# FAHFA 18:2_22:3

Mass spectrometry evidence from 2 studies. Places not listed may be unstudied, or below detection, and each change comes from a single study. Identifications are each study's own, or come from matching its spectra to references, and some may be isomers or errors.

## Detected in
blood plasma (Homo sapiens)	1 study
liver (Mus musculus)	1 study
liver tumor (Mus musculus)	1 study

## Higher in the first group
diabetic kidney disease vs healthy control [blood plasma of adult human donors]: 1.6x (n=15)